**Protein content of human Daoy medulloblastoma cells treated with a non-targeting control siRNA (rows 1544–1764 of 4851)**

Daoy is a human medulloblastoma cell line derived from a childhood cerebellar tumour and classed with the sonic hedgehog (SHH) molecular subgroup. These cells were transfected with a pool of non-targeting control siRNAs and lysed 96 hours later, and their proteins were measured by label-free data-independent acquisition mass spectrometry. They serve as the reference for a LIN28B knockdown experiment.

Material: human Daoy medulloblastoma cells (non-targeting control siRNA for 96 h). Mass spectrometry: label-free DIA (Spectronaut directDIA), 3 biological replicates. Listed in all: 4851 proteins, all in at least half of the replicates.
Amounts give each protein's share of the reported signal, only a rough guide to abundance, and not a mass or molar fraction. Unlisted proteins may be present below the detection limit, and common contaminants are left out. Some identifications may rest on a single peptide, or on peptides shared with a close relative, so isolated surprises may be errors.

{"gene": "EIF2AK2", "accession": "P19525", "protein name": "Interferon-induced, double-stranded RNA-activated protein kinase", "share (ppm)": 100}
{"gene": "ATXN2L", "accession": "Q8WWM7", "protein name": "Ataxin-2-like protein", "share (ppm)": 100}
{"gene": "PRKAA1", "accession": "Q13131", "protein name": "5'-AMP-activated protein kinase catalytic subunit alpha-1", "share (ppm)": 100}
{"gene": "PGM1", "accession": "P36871", "protein name": "Phosphoglucomutase-1", "share (ppm)": 100}
{"gene": "H1-10", "accession": "Q92522", "protein name": "Histone H1.10", "share (ppm)": 100}
{"gene": "NOP58", "accession": "Q9Y2X3", "protein name": "Nucleolar protein 58", "share (ppm)": 100}
{"gene": "LSM8", "accession": "O95777", "protein name": "U6 snRNA-associated Sm-like protein LSm8", "share (ppm)": 100}
{"gene": "CTBP2", "accession": "P56545", "protein name": "C-terminal-binding protein 2", "share (ppm)": 100}
{"gene": "NAE1", "accession": "Q13564", "protein name": "NEDD8-activating enzyme E1 regulatory subunit", "share (ppm)": 100}
{"gene": "PNPT1", "accession": "Q8TCS8", "protein name": "Polyribonucleotide nucleotidyltransferase 1, mitochondrial", "share (ppm)": 100}
{"gene": "ME1", "accession": "P48163", "protein name": "NADP-dependent malic enzyme", "share (ppm)": 100}
{"gene": "DDX27", "accession": "Q96GQ7", "protein name": "Probable ATP-dependent RNA helicase DDX27", "share (ppm)": 99}
{"gene": "MAPRE3", "accession": "Q9UPY8", "protein name": "Microtubule-associated protein RP/EB family member 3", "share (ppm)": 99}
{"gene": "SEPTIN10", "accession": "Q9P0V9", "protein name": "Septin-10", "share (ppm)": 99}
{"gene": "RAVER1", "accession": "Q8IY67", "protein name": "Ribonucleoprotein PTB-binding 1", "share (ppm)": 99}
{"gene": "AHCYL1", "accession": "O43865", "protein name": "S-adenosylhomocysteine hydrolase-like protein 1", "share (ppm)": 99}
{"gene": "NAA50", "accession": "Q9GZZ1", "protein name": "N-alpha-acetyltransferase 50", "share (ppm)": 99}
{"gene": "CSNK2A2", "accession": "P19784", "protein name": "Casein kinase II subunit alpha'", "share (ppm)": 99}
{"gene": "DDX47", "accession": "Q9H0S4", "protein name": "Probable ATP-dependent RNA helicase DDX47", "share (ppm)": 99}
{"gene": "IFT27", "accession": "Q9BW83", "protein name": "Intraflagellar transport protein 27 homolog", "share (ppm)": 99}
{"gene": "CIAO1", "accession": "O76071", "protein name": "Probable cytosolic iron-sulfur protein assembly protein CIAO1", "share (ppm)": 99}
{"gene": "FTSJ3", "accession": "Q8IY81", "protein name": "pre-rRNA 2'-O-ribose RNA methyltransferase FTSJ3", "share (ppm)": 99}
{"gene": "DYNLRB1", "accession": "Q9NP97", "protein name": "Dynein light chain roadblock-type 1", "share (ppm)": 98}
{"gene": "CHMP4B", "accession": "Q9H444", "protein name": "Charged multivesicular body protein 4b", "share (ppm)": 98}
{"gene": "OAT", "accession": "P04181", "protein name": "Ornithine aminotransferase, mitochondrial", "share (ppm)": 98}
{"gene": "AHNAK2", "accession": "Q8IVF2", "protein name": "Protein AHNAK2", "share (ppm)": 98}
{"gene": "TPP2", "accession": "P29144", "protein name": "Tripeptidyl-peptidase 2", "share (ppm)": 98}
{"gene": "SGPL1", "accession": "O95470", "protein name": "Sphingosine-1-phosphate lyase 1", "share (ppm)": 98}
{"gene": "PPP1R14B", "accession": "Q96C90", "protein name": "Protein phosphatase 1 regulatory subunit 14B", "share (ppm)": 98}
{"gene": "USP8", "accession": "P40818", "protein name": "Ubiquitin carboxyl-terminal hydrolase 8", "share (ppm)": 98}
{"gene": "NCKAP1", "accession": "Q9Y2A7", "protein name": "Nck-associated protein 1", "share (ppm)": 97}
{"gene": "XRCC1", "accession": "P18887", "protein name": "DNA repair protein XRCC1", "share (ppm)": 97}
{"gene": "RNASEH2A", "accession": "O75792", "protein name": "Ribonuclease H2 subunit A", "share (ppm)": 97}
{"gene": "SNRNP40", "accession": "Q96DI7", "protein name": "U5 small nuclear ribonucleoprotein 40 kDa protein", "share (ppm)": 97}
{"gene": "CKAP5", "accession": "Q14008", "protein name": "Cytoskeleton-associated protein 5", "share (ppm)": 97}
{"gene": "RALA", "accession": "P11233", "protein name": "Ras-related protein Ral-A", "share (ppm)": 97}
{"gene": "UCK2", "accession": "Q9BZX2", "protein name": "Uridine-cytidine kinase 2", "share (ppm)": 97}
{"gene": "PYCR1", "accession": "P32322", "protein name": "Pyrroline-5-carboxylate reductase 1, mitochondrial", "share (ppm)": 97}
{"gene": "TMX2", "accession": "Q9Y320", "protein name": "Thioredoxin-related transmembrane protein 2", "share (ppm)": 97}
{"gene": "ARPP19", "accession": "P56211", "protein name": "cAMP-regulated phosphoprotein 19", "share (ppm)": 97}
{"gene": "ARFIP1", "accession": "P53367", "protein name": "Arfaptin-1", "share (ppm)": 97}
{"gene": "LONP1", "accession": "P36776", "protein name": "Lon protease homolog, mitochondrial", "share (ppm)": 97}
{"gene": "FAM3C", "accession": "Q92520", "protein name": "Protein FAM3C", "share (ppm)": 97}
{"gene": "RRM2", "accession": "P31350", "protein name": "Ribonucleoside-diphosphate reductase subunit M2", "share (ppm)": 97}
{"gene": "KNTC1", "accession": "P50748", "protein name": "Kinetochore-associated protein 1", "share (ppm)": 96}
{"gene": "DYNC1LI1", "accession": "Q9Y6G9", "protein name": "Cytoplasmic dynein 1 light intermediate chain 1", "share (ppm)": 96}
{"gene": "CDK11B", "accession": "P21127", "protein name": "Cyclin-dependent kinase 11B", "share (ppm)": 96}
{"gene": "CBX5", "accession": "P45973", "protein name": "Chromobox protein homolog 5", "share (ppm)": 96}
{"gene": "UCHL3", "accession": "P15374", "protein name": "Ubiquitin carboxyl-terminal hydrolase isozyme L3", "share (ppm)": 96}
{"gene": "NXN", "accession": "Q6DKJ4", "protein name": "Nucleoredoxin", "share (ppm)": 96}
{"gene": "PPIL1", "accession": "Q9Y3C6", "protein name": "Peptidyl-prolyl cis-trans isomerase-like 1", "share (ppm)": 96}
{"gene": "EHD2", "accession": "Q9NZN4", "protein name": "EH domain-containing protein 2", "share (ppm)": 96}
{"gene": "TNFAIP2", "accession": "Q03169", "protein name": "Tumor necrosis factor alpha-induced protein 2", "share (ppm)": 95}
{"gene": "RELA", "accession": "Q04206", "protein name": "Transcription factor p65", "share (ppm)": 95}
{"gene": "ARHGAP17", "accession": "Q68EM7", "protein name": "Rho GTPase-activating protein 17", "share (ppm)": 95}
{"gene": "USP11", "accession": "P51784", "protein name": "Ubiquitin carboxyl-terminal hydrolase 11", "share (ppm)": 95}
{"gene": "DERL1", "accession": "Q9BUN8", "protein name": "Derlin-1", "share (ppm)": 95}
{"gene": "SCAMP3", "accession": "O14828", "protein name": "Secretory carrier-associated membrane protein 3", "share (ppm)": 95}
{"gene": "NPM3", "accession": "O75607", "protein name": "Nucleoplasmin-3", "share (ppm)": 95}
{"gene": "RBM12B", "accession": "Q8IXT5", "protein name": "RNA-binding protein 12B", "share (ppm)": 95}
{"gene": "PIGS", "accession": "Q96S52", "protein name": "GPI-anchor transamidase component PIGS", "share (ppm)": 95}
{"gene": "NUDCD1", "accession": "Q96RS6", "protein name": "NudC domain-containing protein 1", "share (ppm)": 95}
{"gene": "EBP", "accession": "Q15125", "protein name": "3-beta-hydroxysteroid-Delta(8),Delta(7)-isomerase", "share (ppm)": 95}
{"gene": "HP1BP3", "accession": "Q5SSJ5", "protein name": "Heterochromatin protein 1-binding protein 3", "share (ppm)": 94}
{"gene": "PRKAA2", "accession": "P54646", "protein name": "5'-AMP-activated protein kinase catalytic subunit alpha-2", "share (ppm)": 94}
{"gene": "NDUFB10", "accession": "O96000", "protein name": "NADH dehydrogenase [ubiquinone] 1 beta subcomplex subunit 10", "share (ppm)": 94}
{"gene": "NUDCD3", "accession": "Q8IVD9", "protein name": "NudC domain-containing protein 3", "share (ppm)": 94}
{"gene": "MYO1B", "accession": "O43795", "protein name": "Unconventional myosin-Ib", "share (ppm)": 94}
{"gene": "DHCR7", "accession": "Q9UBM7", "protein name": "7-dehydrocholesterol reductase", "share (ppm)": 94}
{"gene": "LAMB1", "accession": "P07942", "protein name": "Laminin subunit beta-1", "share (ppm)": 94}
{"gene": "SYNJ2BP", "accession": "P57105", "protein name": "Synaptojanin-2-binding protein", "share (ppm)": 94}
{"gene": "DDAH2", "accession": "O95865", "protein name": "Putative hydrolase DDAH2", "share (ppm)": 94}
{"gene": "GNA13", "accession": "Q14344", "protein name": "Guanine nucleotide-binding protein subunit alpha-13", "share (ppm)": 94}
{"gene": "KSR1", "accession": "Q8IVT5", "protein name": "Kinase suppressor of Ras 1", "share (ppm)": 94}
{"gene": "NANS", "accession": "Q9NR45", "protein name": "N-acetylneuraminate-9-phosphate synthase", "share (ppm)": 93}
{"gene": "SH3GL1", "accession": "Q99961", "protein name": "Endophilin-A2", "share (ppm)": 93}
{"gene": "PML", "accession": "P29590", "protein name": "Protein PML", "share (ppm)": 93}
{"gene": "NCSTN", "accession": "Q92542", "protein name": "Nicastrin", "share (ppm)": 93}
{"gene": "RNPS1", "accession": "Q15287", "protein name": "RNA-binding protein with serine-rich domain 1", "share (ppm)": 93}
{"gene": "SEC16A", "accession": "O15027", "protein name": "Protein transport protein Sec16A", "share (ppm)": 93}
{"gene": "ARF5", "accession": "P84085", "protein name": "ADP-ribosylation factor 5", "share (ppm)": 93}
{"gene": "ADPRS", "accession": "Q9NX46", "protein name": "ADP-ribosylhydrolase ARH3", "share (ppm)": 93}
{"gene": "CTNNBL1", "accession": "Q8WYA6", "protein name": "Beta-catenin-like protein 1", "share (ppm)": 92}
{"gene": "ISG15", "accession": "P05161", "protein name": "Ubiquitin-like protein ISG15", "share (ppm)": 92}
{"gene": "INPP5F", "accession": "Q9Y2H2", "protein name": "Phosphatidylinositide phosphatase SAC2", "share (ppm)": 92}
{"gene": "BPNT1", "accession": "O95861", "protein name": "3'(2'),5'-bisphosphate nucleotidase 1", "share (ppm)": 92}
{"gene": "FBXL12", "accession": "Q9NXK8", "protein name": "F-box/LRR-repeat protein 12", "share (ppm)": 92}
{"gene": "SEC63", "accession": "Q9UGP8", "protein name": "Translocation protein SEC63 homolog", "share (ppm)": 92}
{"gene": "KIDINS220", "accession": "Q9ULH0", "protein name": "Kinase D-interacting substrate of 220 kDa", "share (ppm)": 92}
{"gene": "USO1", "accession": "O60763", "protein name": "General vesicular transport factor p115", "share (ppm)": 91}
{"gene": "CSTF3", "accession": "Q12996", "protein name": "Cleavage stimulation factor subunit 3", "share (ppm)": 91}
{"gene": "ERGIC1", "accession": "Q969X5", "protein name": "Endoplasmic reticulum-Golgi intermediate compartment protein 1", "share (ppm)": 91}
{"gene": "NMES1", "accession": "Q9C002", "protein name": "Normal mucosa of esophagus-specific gene 1 protein", "share (ppm)": 91}
{"gene": "PRPSAP1", "accession": "Q14558", "protein name": "Phosphoribosyl pyrophosphate synthase-associated protein 1", "share (ppm)": 91}
{"gene": "OCIAD1", "accession": "Q9NX40", "protein name": "OCIA domain-containing protein 1", "share (ppm)": 91}
{"gene": "SLC39A7", "accession": "Q92504", "protein name": "Zinc transporter SLC39A7", "share (ppm)": 91}
{"gene": "COX6B1", "accession": "P14854", "protein name": "Cytochrome c oxidase subunit 6B1", "share (ppm)": 91}
{"gene": "LANCL1", "accession": "O43813", "protein name": "Glutathione S-transferase LANCL1", "share (ppm)": 91}
{"gene": "TMED5", "accession": "Q9Y3A6", "protein name": "Transmembrane emp24 domain-containing protein 5", "share (ppm)": 91}
{"gene": "MRPL19", "accession": "P49406", "protein name": "Large ribosomal subunit protein bL19m", "share (ppm)": 91}
{"gene": "NIPSNAP2", "accession": "O75323", "protein name": "Protein NipSnap homolog 2", "share (ppm)": 91}
{"gene": "CNOT1", "accession": "A5YKK6", "protein name": "CCR4-NOT transcription complex subunit 1", "share (ppm)": 91}
{"gene": "EXOSC4", "accession": "Q9NPD3", "protein name": "Exosome complex component RRP41", "share (ppm)": 90}
{"gene": "COL5A1", "accession": "P20908", "protein name": "Collagen alpha-1(V) chain", "share (ppm)": 90}
{"gene": "PLPBP", "accession": "O94903", "protein name": "Pyridoxal phosphate homeostasis protein", "share (ppm)": 90}
{"gene": "CAP2", "accession": "P40123", "protein name": "Adenylyl cyclase-associated protein 2", "share (ppm)": 90}
{"gene": "ASCC3", "accession": "Q8N3C0", "protein name": "Activating signal cointegrator 1 complex subunit 3", "share (ppm)": 90}
{"gene": "NBN", "accession": "O60934", "protein name": "Nibrin", "share (ppm)": 90}
{"gene": "COPS6", "accession": "Q7L5N1", "protein name": "COP9 signalosome complex subunit 6", "share (ppm)": 90}
{"gene": "TAGLN", "accession": "Q01995", "protein name": "Transgelin", "share (ppm)": 90}
{"gene": "TARS2", "accession": "Q9BW92", "protein name": "Threonine--tRNA ligase, mitochondrial", "share (ppm)": 90}
{"gene": "EIF3H", "accession": "O15372", "protein name": "Eukaryotic translation initiation factor 3 subunit H", "share (ppm)": 90}
{"gene": "PDXDC1", "accession": "Q6P996", "protein name": "Pyridoxal-dependent decarboxylase domain-containing protein 1", "share (ppm)": 90}
{"gene": "MBOAT7", "accession": "Q96N66", "protein name": "Membrane-bound acylglycerophosphatidylinositol O-acyltransferase MBOAT7", "share (ppm)": 90}
{"gene": "PDCD11", "accession": "Q14690", "protein name": "Protein RRP5 homolog", "share (ppm)": 89}
{"gene": "TPMT", "accession": "P51580", "protein name": "Thiopurine S-methyltransferase", "share (ppm)": 89}
{"gene": "PAF1", "accession": "Q8N7H5", "protein name": "RNA polymerase II-associated factor 1 homolog", "share (ppm)": 89}
{"gene": "ITGB5", "accession": "P18084", "protein name": "Integrin beta-5", "share (ppm)": 89}
{"gene": "MRPL39", "accession": "Q9NYK5", "protein name": "Large ribosomal subunit protein mL39", "share (ppm)": 89}
{"gene": "ISOC1", "accession": "Q96CN7", "protein name": "Isochorismatase domain-containing protein 1", "share (ppm)": 89}
{"gene": "KYNU", "accession": "Q16719", "protein name": "Kynureninase", "share (ppm)": 89}
{"gene": "MAPK14", "accession": "Q16539", "protein name": "Mitogen-activated protein kinase 14", "share (ppm)": 89}
{"gene": "STXBP1", "accession": "P61764", "protein name": "Syntaxin-binding protein 1", "share (ppm)": 89}
{"gene": "PUM3", "accession": "Q15397", "protein name": "Pumilio homolog 3", "share (ppm)": 89}
{"gene": "MRPS9", "accession": "P82933", "protein name": "Small ribosomal subunit protein uS9m", "share (ppm)": 89}
{"gene": "MRPL11", "accession": "Q9Y3B7", "protein name": "Large ribosomal subunit protein uL11m", "share (ppm)": 89}
{"gene": "CHLSN", "accession": "Q9BRJ6", "protein name": "Protein cholesin", "share (ppm)": 89}
{"gene": "CEPT1", "accession": "Q9Y6K0", "protein name": "Choline/ethanolaminephosphotransferase 1", "share (ppm)": 89}
{"gene": "IGF2R", "accession": "P11717", "protein name": "Cation-independent mannose-6-phosphate receptor", "share (ppm)": 89}
{"gene": "ADD1", "accession": "P35611", "protein name": "Alpha-adducin", "share (ppm)": 89}
{"gene": "NSUN5", "accession": "Q96P11", "protein name": "28S rRNA (cytosine-C(5))-methyltransferase", "share (ppm)": 88}
{"gene": "RBM10", "accession": "P98175", "protein name": "RNA-binding protein 10", "share (ppm)": 88}
{"gene": "ATP6V1E1", "accession": "P36543", "protein name": "V-type proton ATPase subunit E 1", "share (ppm)": 88}
{"gene": "EML4", "accession": "Q9HC35", "protein name": "Echinoderm microtubule-associated protein-like 4", "share (ppm)": 88}
{"gene": "PGAM5", "accession": "Q96HS1", "protein name": "Serine/threonine-protein phosphatase PGAM5, mitochondrial", "share (ppm)": 88}
{"gene": "EIF2B4", "accession": "Q9UI10", "protein name": "Translation initiation factor eIF2B subunit delta", "share (ppm)": 88}
{"gene": "DST", "accession": "Q03001", "protein name": "Dystonin", "share (ppm)": 88}
{"gene": "DNAJA2", "accession": "O60884", "protein name": "DnaJ homolog subfamily A member 2", "share (ppm)": 88}
{"gene": "CCDC22", "accession": "O60826", "protein name": "Coiled-coil domain-containing protein 22", "share (ppm)": 88}
{"gene": "CDK2", "accession": "P24941", "protein name": "Cyclin-dependent kinase 2", "share (ppm)": 88}
{"gene": "UCHL5", "accession": "Q9Y5K5", "protein name": "Ubiquitin carboxyl-terminal hydrolase isozyme L5", "share (ppm)": 88}
{"gene": "SART1", "accession": "O43290", "protein name": "U4/U6.U5 tri-snRNP-associated protein 1", "share (ppm)": 88}
{"gene": "PPP2R5E", "accession": "Q16537", "protein name": "Serine/threonine-protein phosphatase 2A 56 kDa regulatory subunit epsilon isoform", "share (ppm)": 88}
{"gene": "DLGAP5", "accession": "Q15398", "protein name": "Disks large-associated protein 5", "share (ppm)": 88}
{"gene": "GBF1", "accession": "Q92538", "protein name": "Golgi-specific brefeldin A-resistance guanine nucleotide exchange factor 1", "share (ppm)": 87}
{"gene": "GOLT1B", "accession": "Q9Y3E0", "protein name": "Vesicle transport protein GOT1B", "share (ppm)": 87}
{"gene": "WDR81", "accession": "Q562E7", "protein name": "WD repeat-containing protein 81", "share (ppm)": 87}
{"gene": "RALY", "accession": "Q9UKM9", "protein name": "RNA-binding protein Raly", "share (ppm)": 87}
{"gene": "GSDMD", "accession": "P57764", "protein name": "Gasdermin-D", "share (ppm)": 87}
{"gene": "SCAF4", "accession": "O95104", "protein name": "SR-related and CTD-associated factor 4", "share (ppm)": 87}
{"gene": "PTGFRN", "accession": "Q9P2B2", "protein name": "Prostaglandin F2 receptor negative regulator", "share (ppm)": 87}
{"gene": "MRPL41", "accession": "Q8IXM3", "protein name": "Large ribosomal subunit protein mL41", "share (ppm)": 87}
{"gene": "TMX3", "accession": "Q96JJ7", "protein name": "Protein disulfide-isomerase TMX3", "share (ppm)": 87}
{"gene": "FOXK1", "accession": "P85037", "protein name": "Forkhead box protein K1", "share (ppm)": 87}
{"gene": "PON2", "accession": "Q15165", "protein name": "Serum paraoxonase/arylesterase 2", "share (ppm)": 87}
{"gene": "RSL1D1", "accession": "O76021", "protein name": "Ribosomal L1 domain-containing protein 1", "share (ppm)": 87}
{"gene": "FMNL3", "accession": "Q8IVF7", "protein name": "Formin-like protein 3", "share (ppm)": 87}
{"gene": "PCYT1A", "accession": "P49585", "protein name": "Choline-phosphate cytidylyltransferase A", "share (ppm)": 87}
{"gene": "MANF", "accession": "P55145", "protein name": "Mesencephalic astrocyte-derived neurotrophic factor", "share (ppm)": 87}
{"gene": "LSM2", "accession": "Q9Y333", "protein name": "U6 snRNA-associated Sm-like protein LSm2", "share (ppm)": 86}
{"gene": "SON", "accession": "P18583", "protein name": "Protein SON", "share (ppm)": 86}
{"gene": "PDCL3", "accession": "Q9H2J4", "protein name": "Phosducin-like protein 3", "share (ppm)": 86}
{"gene": "SMC3", "accession": "Q9UQE7", "protein name": "Structural maintenance of chromosomes protein 3", "share (ppm)": 86}
{"gene": "THOP1", "accession": "P52888", "protein name": "Thimet oligopeptidase", "share (ppm)": 86}
{"gene": "NUP188", "accession": "Q5SRE5", "protein name": "Nucleoporin NUP188", "share (ppm)": 86}
{"gene": "PEF1", "accession": "Q9UBV8", "protein name": "Peflin", "share (ppm)": 86}
{"gene": "GEMIN5", "accession": "Q8TEQ6", "protein name": "Gem-associated protein 5", "share (ppm)": 86}
{"gene": "ATL3", "accession": "Q6DD88", "protein name": "Atlastin-3", "share (ppm)": 86}
{"gene": "ATP6V1F", "accession": "Q16864", "protein name": "V-type proton ATPase subunit F", "share (ppm)": 86}
{"gene": "DHX30", "accession": "Q7L2E3", "protein name": "ATP-dependent RNA helicase DHX30", "share (ppm)": 86}
{"gene": "GRHPR", "accession": "Q9UBQ7", "protein name": "Glyoxylate reductase/hydroxypyruvate reductase", "share (ppm)": 86}
{"gene": "RAE1", "accession": "P78406", "protein name": "mRNA export factor RAE1", "share (ppm)": 86}
{"gene": "EHD1", "accession": "Q9H4M9", "protein name": "EH domain-containing protein 1", "share (ppm)": 86}
{"gene": "PMPCA", "accession": "Q10713", "protein name": "Mitochondrial-processing peptidase subunit alpha", "share (ppm)": 85}
{"gene": "PDE12", "accession": "Q6L8Q7", "protein name": "2',5'-phosphodiesterase 12", "share (ppm)": 85}
{"gene": "SYNC", "accession": "Q9H7C4", "protein name": "Syncoilin", "share (ppm)": 85}
{"gene": "TTK", "accession": "P33981", "protein name": "Dual specificity protein kinase TTK", "share (ppm)": 85}
{"gene": "UBE2O", "accession": "Q9C0C9", "protein name": "(E3-independent) E2 ubiquitin-conjugating enzyme", "share (ppm)": 85}
{"gene": "PPP6C", "accession": "O00743", "protein name": "Serine/threonine-protein phosphatase 6 catalytic subunit", "share (ppm)": 85}
{"gene": "RAB35", "accession": "Q15286", "protein name": "Ras-related protein Rab-35", "share (ppm)": 85}
{"gene": "DDX20", "accession": "Q9UHI6", "protein name": "Probable ATP-dependent RNA helicase DDX20", "share (ppm)": 85}
{"gene": "TBCB", "accession": "Q99426", "protein name": "Tubulin-folding cofactor B", "share (ppm)": 85}
{"gene": "NUDT2", "accession": "P50583", "protein name": "Bis(5'-nucleosyl)-tetraphosphatase [asymmetrical]", "share (ppm)": 85}
{"gene": "AP2A2", "accession": "O94973", "protein name": "AP-2 complex subunit alpha-2", "share (ppm)": 84}
{"gene": "SNW1", "accession": "Q13573", "protein name": "SNW domain-containing protein 1", "share (ppm)": 84}
{"gene": "NAA10", "accession": "P41227", "protein name": "N-alpha-acetyltransferase 10", "share (ppm)": 84}
{"gene": "CFAP36", "accession": "Q96G28", "protein name": "Cilia- and flagella-associated protein 36", "share (ppm)": 84}
{"gene": "FKBP8", "accession": "Q14318", "protein name": "Peptidyl-prolyl cis-trans isomerase FKBP8", "share (ppm)": 84}
{"gene": "SF3B6", "accession": "Q9Y3B4", "protein name": "Splicing factor 3B subunit 6", "share (ppm)": 84}
{"gene": "NDUFS2", "accession": "O75306", "protein name": "NADH dehydrogenase [ubiquinone] iron-sulfur protein 2, mitochondrial", "share (ppm)": 84}
{"gene": "IQGAP3", "accession": "Q86VI3", "protein name": "Ras GTPase-activating-like protein IQGAP3", "share (ppm)": 84}
{"gene": "LAMP1", "accession": "P11279", "protein name": "Lysosome-associated membrane glycoprotein 1", "share (ppm)": 84}
{"gene": "ATP2B4", "accession": "P23634", "protein name": "Plasma membrane calcium-transporting ATPase 4", "share (ppm)": 84}
{"gene": "GFUS", "accession": "Q13630", "protein name": "GDP-L-fucose synthase", "share (ppm)": 84}
{"gene": "UBE2L6", "accession": "O14933", "protein name": "Ubiquitin/ISG15-conjugating enzyme E2 L6", "share (ppm)": 84}
{"gene": "DDI2", "accession": "Q5TDH0", "protein name": "Protein DDI1 homolog 2", "share (ppm)": 84}
{"gene": "HK2", "accession": "P52789", "protein name": "Hexokinase-2", "share (ppm)": 84}
{"gene": "UQCR10", "accession": "Q9UDW1", "protein name": "Cytochrome b-c1 complex subunit 9", "share (ppm)": 84}
{"gene": "PTPN11", "accession": "Q06124", "protein name": "Tyrosine-protein phosphatase non-receptor type 11", "share (ppm)": 84}
{"gene": "ZNF638", "accession": "Q14966", "protein name": "Zinc finger protein 638", "share (ppm)": 83}
{"gene": "RBM12", "accession": "Q9NTZ6", "protein name": "RNA-binding protein 12", "share (ppm)": 83}
{"gene": "EPHA2", "accession": "P29317", "protein name": "Ephrin type-A receptor 2", "share (ppm)": 83}
{"gene": "GCDH", "accession": "Q92947", "protein name": "Glutaryl-CoA dehydrogenase, mitochondrial", "share (ppm)": 83}
{"gene": "TMED7", "accession": "Q9Y3B3", "protein name": "Transmembrane emp24 domain-containing protein 7", "share (ppm)": 83}
{"gene": "ERLIN2", "accession": "O94905", "protein name": "Erlin-2", "share (ppm)": 83}
{"gene": "RNF114", "accession": "Q9Y508", "protein name": "E3 ubiquitin-protein ligase RNF114", "share (ppm)": 83}
{"gene": "DR1", "accession": "Q01658", "protein name": "Protein Dr1", "share (ppm)": 83}
{"gene": "TJP1", "accession": "Q07157", "protein name": "Tight junction protein 1", "share (ppm)": 83}
{"gene": "PPP5C", "accession": "P53041", "protein name": "Serine/threonine-protein phosphatase 5", "share (ppm)": 83}
{"gene": "MAN2A1", "accession": "Q16706", "protein name": "Alpha-mannosidase 2", "share (ppm)": 83}
{"gene": "CAT", "accession": "P04040", "protein name": "Catalase", "share (ppm)": 83}
{"gene": "POLDIP2", "accession": "Q9Y2S7", "protein name": "Polymerase delta-interacting protein 2", "share (ppm)": 83}
{"gene": "TBRG4", "accession": "Q969Z0", "protein name": "FAST kinase domain-containing protein 4", "share (ppm)": 83}
{"gene": "FNTA", "accession": "P49354", "protein name": "Protein farnesyltransferase/geranylgeranyltransferase type-1 subunit alpha", "share (ppm)": 83}
{"gene": "SNRPF", "accession": "P62306", "protein name": "Small nuclear ribonucleoprotein F", "share (ppm)": 82}
{"gene": "NUP98", "accession": "P52948", "protein name": "Nuclear pore complex protein Nup98-Nup96", "share (ppm)": 82}
{"gene": "CEP170", "accession": "Q5SW79", "protein name": "Centrosomal protein of 170 kDa", "share (ppm)": 82}
{"gene": "DECR1", "accession": "Q16698", "protein name": "2,4-dienoyl-CoA reductase [(3E)-enoyl-CoA-producing], mitochondrial", "share (ppm)": 82}
{"gene": "CSK", "accession": "P41240", "protein name": "Tyrosine-protein kinase CSK", "share (ppm)": 82}
{"gene": "SLFN5", "accession": "Q08AF3", "protein name": "Schlafen family member 5", "share (ppm)": 82}
{"gene": "UQCRC2", "accession": "P22695", "protein name": "Cytochrome b-c1 complex subunit 2, mitochondrial", "share (ppm)": 82}